== Solute carrier family 2, facilitated glucose transporter member 3 (SLC2A3), Homo sapiens (entries 1 to 223 of 446) ==

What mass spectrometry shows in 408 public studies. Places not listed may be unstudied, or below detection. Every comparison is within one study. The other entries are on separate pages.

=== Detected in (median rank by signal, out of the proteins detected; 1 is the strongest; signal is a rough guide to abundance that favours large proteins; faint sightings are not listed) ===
• hepatic progenitor cells  #29 of 3400 (1 study)
• induced hepatocytes  #62 of 5900 (1 study)
• placenta barrier model  #140 of 7000 (1 study)
• blood platelets  #94 of 2600 (4 studies, 54 to 170)
• Caco-2 cells  #170 of 4500 (5 studies, 44 to 1600)
• CD4+ CAR-T cells  #210 of 5100 (1 study)
• cerebral thrombus  #73 of 530 (1 study)
• hESC-derived organoids  #280 of 7200 (1 study)
• cardiac microtissue  #200 of 3300 (1 study)
• thrombus  #120 of 1200 (1 study)
• platelets  #210 of 3500 (4 studies, 95 to 340)
• ACH-3P cells  #190 of 2600 (1 study)
• BeWo b30 cells  #260 of 4000 (1 study)
• iPSC-derived cardiomyocyte differentiation culture  #270 of 4400 (1 study)
• mural thrombus  #170 of 1700 (1 study)
• perirhinal cortex  #300 of 4900 (1 study)
• blood neutrophils  #280 of 3900 (8 studies, middle half 170 to 430)
• induced pluripotent stem cells  #400 of 7700 (10 studies, middle half 300 to 610)
• temporal cortex  #330 of 4800 (2 studies, 310 to 340)
• cerebral cortex  #370 of 6100 (2 studies, 260 to 470)
• entorhinal cortex  #330 of 4800 (1 study)
• hepatocyte-like cells  #290 of 3300 (1 study)
• SW480 cells  #440 of 6900 (5 studies, 120 to 790)
• AGS cells  #410 of 5300 (3 studies, 220 to 500)
• infected red blood cells (Plasmodium falciparum with Homo sapiens)  #250 of 1900 (1 study)
• pluripotent stem cells  #440 of 5600 (1 study)
• trophectoderm-like cells  #570 of 8600 (1 study)
• iPSC-derived cardiomyocytes  #480 of 6200 (5 studies, 150 to 1100)
• Caco-2 cells (Homo sapiens with Severe acute respiratory syndrome coronavirus 2)  #490 of 5200 (3 studies, 170 to 1500)
• anterior lens capsule  #570 of 5500 (1 study)
• CD8+ CAR-T cells  #660 of 6400 (1 study)
• HCT-15 cells  #630 of 5400 (1 study)
• HepG2 cells  #730 of 7200 (13 studies, middle half 550 to 2100)
• SW480 and SW620 cells  #520 of 3700 (1 study)
• LPS141 cells  #730 of 6600 (1 study)
• olfactory bulb  #530 of 3300 (1 study)
• intermediate monocytes  #600 of 4100 (1 study)
• sperm  #630 of 4500 (4 studies, 29 to 1700)
• iPSC-derived cortical neurons  #650 of 4600 (1 study)
• CD4+ T cells  #880 of 7700 (3 studies, 590 to 1100)
• prefrontal cortex  #950 of 8500 (1 study)
• NCI-H2030 cells  #830 of 6200 (1 study)
• QBI-293 cells  #890 of 7000 (1 study)
• substantia nigra  #780 of 5000 (2 studies, 400 to 1200)
• embryonic stem cells  #880 of 6200 (2 studies, 280 to 1500)
• MEG-01 cells  #980 of 7300 (2 studies, 580 to 1400)
• brain  #840 of 5100 (2 studies, 800 to 870)
• cardiac organoids  #700 of 3400 (1 study)
• bronchoalveolar lavage fluid  #840 of 4600 (1 study)
• T cells  #820 of 4200 (4 studies, 410 to 1500)
• iPSC-derived neurons  #960 of 5700 (4 studies, 590 to 2300)
• CaOV3 cells  #950 of 5000 (1 study)
• monocytes  #690 of 2600 (2 studies, 560 to 820)
• CA1 region of hippocampus  #990 of 5300 (1 study)
• metastatic pancreatic ductal adenocarcinoma tumor  #1200 of 7000 (1 study)
• iPSC-derived cardioids  #970 of 4600 (1 study)
• temporal lobe  #910 of 3800 (1 study)
• glioma stem cells  #1200 of 7000 (3 studies, 730 to 4100)
• cerebellum  #920 of 3800 (2 studies, 540 to 1300)
• CHLA-266 cells  #820 of 2700 (1 study)
• iPS cells  #1000 of 4300 (3 studies, 920 to 3500)
• pelvis bone marrow  #1200 of 5500 (1 study)
• iPSC-derived endothelial cells  #1400 of 6700 (1 study)
• BT12 cells  #840 of 2400 (1 study)
• occipital artery  #1100 of 4200 (1 study)
• premotor cortex  #1100 of 3700 (1 study)
• HEL cells  #1300 of 5500 (1 study)
• frontal cortex  #1200 of 3900 (4 studies, 970 to 1600)
• K562 cells  #1600 of 7000 (14 studies, middle half 1200 to 2100)
• dentate gyrus  #1300 of 4900 (1 study)
• sensorimotor cortex  #1100 of 3200 (1 study)
• cholangiocytes  #1700 of 7500 (1 study)
• middle temporal gyrus  #1100 of 3200 (1 study)
• vertebra bone marrow  #1400 of 5400 (1 study)
• neutrophils  #1000 of 2700 (2 studies, 540 to 1500)
• pelvis  #1500 of 5400 (1 study)
• parietal cortex  #1200 of 3700 (1 study)
• hippocampus  #1400 of 4200 (3 studies, 1000 to 1400)
• OCI-AML2 cells  #1100 of 2700 (1 study)
• semen  #910 of 1800 (1 study)
• AMO-1 cells  #1600 of 5300 (1 study)
• HMy2.C1R cells  #1900 of 7700 (1 study)
• choroid plexus organoids  #1800 of 6300 (1 study)
• midbrain organoids  #1800 of 6300 (1 study)
• neural stem cells  #2100 of 8400 (2 studies, 1300 to 2800)
• bile duct  #1500 of 4600 (1 study)
• glioblastoma stem cells  #1400 of 3400 (1 study)
• hippocampal graft (Homo sapiens with Mus musculus)  #2000 of 7600 (1 study)
• retinal pigment epithelium  #2000 of 7100 (1 study)
• iPSC-derived midbrain dopaminergic neurons  #1900 of 6800 (2 studies, 1300 to 2500)
• brainstem  #1500 of 4000 (1 study)
• amniotic fluid  #990 of 1700 (2 studies, 890 to 1100)
• carotid atherosclerotic plaque  #1600 of 4400 (1 study)
• H460 cells  #1300 of 3000 (1 study)
• white matter  #1400 of 3600 (3 studies, 580 to 1900)
• skull  #1700 of 5100 (1 study)
• CD4+CCR6+ T cells  #1700 of 5000 (1 study)
• AML cells  #1900 of 5800 (4 studies, 870 to 3300)
• stem cell-derived islets  #1700 of 4700 (1 study)
• placental villi (Homo sapiens with Zika virus)  #1400 of 3200 (1 study)
• induced neurons  #2200 of 7600 (3 studies, 540 to 2200)
• A2780 cells  #2100 of 7300 (3 studies, 690 to 2400)
• occipital cortex  #1600 of 3800 (1 study)
• Kasumi-1 cells  #1400 of 3000 (1 study)
• vertebra  #1900 of 5700 (1 study)
• lymphoma cell lines  #2500 of 9100 (1 study)
• KBM-7 cells  #2300 of 7500 (1 study)
• A549-ACE2 cells  #2200 of 6300 (1 study)
• iPSC-derived myoblasts  #2200 of 5700 (1 study)
• placental villi  #1600 of 3200 (1 study)
• A549-ACE2 cells (Homo sapiens with Severe acute respiratory syndrome coronavirus 2)  #2300 of 6300 (1 study)
• ARPE-19 cells  #2700 of 8300 (1 study)
• lymphoblastoid cells  #1600 of 2700 (1 study)
• stem cell-derived cardiomyocyte aggregates  #1900 of 4000 (1 study)
• DLD-1 cells  #3000 of 9300 (2 studies, 340 to 5600)
• brainstem organoids  #1700 of 3000 (1 study)
• hepatic stellate cells  #2500 of 6400 (1 study)
• pancreatic duct-like organoids  #2100 of 4200 (1 study)
• OV231 cells  #2700 of 7200 (1 study)
• monocyte-derived macrophages  #2300 of 5100 (2 studies, 2000 to 2600)
• iPSC-derived midbrain progenitor cells  #2600 of 6700 (1 study)
• A549 cells (Homo sapiens with Influenza A virus)  #3000 of 8800 (2 studies, 2500 to 3500)
• HT-1080 cells  #3000 of 8500 (2 studies)
• lung  #3000 of 8800 (3 studies, 1500 to 7300)
• dental plaque (microbial community with Homo sapiens)  #1600 of 2500 (1 study)
• cerebral organoids  #2800 of 6800 (3 studies, 2600 to 3600)
• cortical organoids  #2300 of 4800 (3 studies, 1100 to 2400)
• lung microvascular endothelial cells  #2300 of 4600 (1 study)
• dorsolateral prefrontal cortex  #1800 of 2800 (1 study)
• A375R cells  #2600 of 5600 (1 study)
• cardiac fibroblasts  #2100 of 3900 (1 study)
• brain endothelial cells  #3200 of 8500 (1 study)
• coronary artery smooth muscle cells  #2100 of 3800 (1 study)
• HFFF2 cells (Homo sapiens with Human betaherpesvirus 5)  #2900 of 6800 (1 study)
• medulla oblongata  #1900 of 2900 (1 study)
• AC16 cells  #2800 of 6500 (2 studies, 2700 to 2900)
• HUVEC  #3000 of 7300 (2 studies, 2100 to 4000)
• mobilized peripheral blood CD34+ cells  #3200 of 8300 (1 study)
• telencephalic organoids  #2700 of 5900 (1 study)
• spleen  #2000 of 3200 (1 study)
• SW620 cells  #2900 of 6800 (3 studies, 1900 to 4300)
• U-87 MG cells  #2600 of 5400 (2 studies, 1100 to 4200)
• heart  #1900 of 2800 (1 study)
• umbilical vein endothelial cells  #2900 of 6200 (2 studies, 1900 to 3900)
• temporal artery  #2400 of 4200 (1 study)
• liver endothelial cells  #3400 of 8400 (1 study)
• N/TERT-1 keratinocytes  #3100 of 6900 (1 study)
• OVSAHO cells  #2600 of 5000 (1 study)
• skin  #2400 of 4100 (2 studies, 2300 to 2400)
• MDA-MB-231 cells  #3200 of 7000 (9 studies, middle half 2100 to 4300)
• U2OS cells  #3200 of 7000 (6 studies, 2400 to 4800)
• kidney tubular epithelial cells  #3700 of 9200 (1 study)
• head and neck squamous cell carcinoma tumor  #3700 of 9200 (1 study)
• HEK293 cells  #3400 of 7900 (6 studies, 2500 to 7600)
• mesenchymal stem cells  #3200 of 6800 (1 study)
• melanoma  #3300 of 7300 (3 studies, 3000 to 4200)
• lung endothelial cells  #3600 of 8500 (1 study)
• fibroblasts  #3400 of 7500 (2 studies, 2200 to 4700)
• kidney endothelial cells  #3700 of 8500 (1 study)
• MelJuSo cells  #3300 of 6700 (1 study)
• U1 cells (Homo sapiens with Human immunodeficiency virus 1)  #3300 of 6400 (1 study)
• brain microvascular endothelial cells  #3200 of 5900 (2 studies, 2600 to 3800)
• breast  #3500 of 7300 (1 study)
• iPSC-derived astrocytes  #3500 of 6900 (2 studies, 3000 to 4000)
• microglia  #3600 of 7200 (1 study)
• A549 cells  #3800 of 8000 (5 studies, 1600 to 5500)
• A375 cells  #3300 of 6100 (7 studies, 2000 to 4500)
• MV4-11 cells  #3900 of 8100 (2 studies, 2300 to 5500)
• IGROV1 cells  #3100 of 5200 (1 study)
• 293T cells (Homo sapiens with Severe acute respiratory syndrome coronavirus 2)  #3800 of 7600 (1 study)
• leukemic stem/progenitor cells  #3900 of 7800 (1 study)
• OVCAR-8 cells  #3400 of 6000 (1 study)
• iPSC-derived neural cells  #4000 of 8300 (1 study)
• SEM cells  #4000 of 8100 (1 study)
• NALM-6 cells  #4000 of 8100 (1 study)
• dermal fibroblasts  #3400 of 5700 (3 studies, 3300 to 3500)
• proximal tubular epithelial cells  #3600 of 6400 (1 study)
• colorectal cancer organoids  #3600 of 6200 (1 study)
• JHOC-5 cells  #3200 of 5100 (1 study)
• aortic endothelial cells  #4200 of 8600 (1 study)
• Huh7 cells (Homo sapiens with Severe acute respiratory syndrome coronavirus 2)  #3900 of 7600 (1 study)
• BT-20 cells  #4100 of 8100 (1 study)
• SNU-C5 cells (Homo sapiens with Escherichia coli)  #4400 of 9100 (1 study)
• A673 cells  #3600 of 6300 (1 study)
• pleura  #3400 of 5500 (1 study)
• fibroblasts (Homo sapiens with human cytomegalovirus)  #3800 of 6600 (1 study)
• 293T cells  #4000 of 7600 (1 study)
• DAOY cells  #3600 of 5900 (2 studies, 3000 to 4200)
• myotubes  #3300 of 4800 (1 study)
• SNU-C5 cells  #4200 of 8000 (1 study)
• blood outgrowth endothelial cells  #4300 of 8300 (1 study)
• iPSC-derived macrophages  #4500 of 9100 (1 study)
• pancreatic cancer cells  #3800 of 5900 (2 studies, 2200 to 5400)
• articular chondrocytes  #4200 of 7200 (1 study)
• cancer cell lines  #4200 of 6900 (2 studies, 4100 to 4200)
• HCT116 cells  #4300 of 7400 (1 study)
• ovarian tumor  #4800 of 8900 (1 study)
• iPSC-derived astrocytes (Homo sapiens with JC polyomavirus)  #4400 of 7600 (1 study)
• MRC-5 cells (Homo sapiens with Simian adenovirus Y25 with Severe acute respiratory syndrome coronavirus 2)  #3900 of 5900 (1 study)
• THP-1 cells  #4100 of 6400 (1 study)
• U937 cells  #4100 of 6400 (1 study)
• ovarian clear cell carcinoma cells  #4000 of 6100 (1 study)
• thoracic aorta  #4200 of 6800 (1 study)
• EA.hy926 cells  #4600 of 7900 (2 studies, 4500 to 4700)
• dermal microvascular endothelial cells  #4200 of 6500 (1 study)
• GSC456 glioblastoma stem cells  #4400 of 7000 (1 study)
• cardiac endothelial cells  #4800 of 8400 (1 study)
• 1321N1 cells  #5500 of 11000 (1 study)
• MRC-5 cells  #4100 of 5900 (1 study)
• T-ALL cells  #4600 of 7500 (1 study)
• pancreatic neuroendocrine neoplasm  #4500 of 7000 (1 study)
• fibroblasts (Homo sapiens with Murine respirovirus)  #4700 of 7300 (1 study)
• K029A cells  #4500 of 6600 (1 study)
• HFFF2 cells  #4600 of 6700 (1 study)
• endothelial colony forming cells  #5100 of 8300 (1 study)
• PSN1 cells  #5300 of 8900 (1 study)
• OV81.2 cells  #4800 of 7200 (1 study)
• HFFF-TERT fibroblasts (Homo sapiens with Human betaherpesvirus 5)  #5100 of 7800 (1 study)
• 1BR3-hTERT cells  #5000 of 7400 (1 study)
• colorectal tumor  #6100 of 10000 (1 study)

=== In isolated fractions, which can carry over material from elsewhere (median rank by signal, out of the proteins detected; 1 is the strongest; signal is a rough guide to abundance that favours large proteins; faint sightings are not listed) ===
• Caco-2 cells, membranes  #1 of 2600 (1 study)
• monocytes, cell surface  #20 of 500 (1 study)
• CD14+ monocytes, cell surface  #21 of 500 (1 study)